Title: Burkholderia cenocepacia BCAL1796 (Saccharopine dehydrogenase)

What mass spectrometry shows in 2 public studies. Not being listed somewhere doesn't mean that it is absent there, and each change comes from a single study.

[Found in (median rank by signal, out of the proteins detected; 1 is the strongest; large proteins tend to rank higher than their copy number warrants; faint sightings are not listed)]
cultured cells [#63 of 2200 (2 studies, 18 to 110)]

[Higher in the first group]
Burkholderia cenocepacia K56-2 whole cells grown in LB; pglL deletion vs wild type: 1.7× (n=5)

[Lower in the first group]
Burkholderia cenocepacia K56-2 whole cells grown in LB; pglL complemented vs pglL deletion: 1.7× (n=5)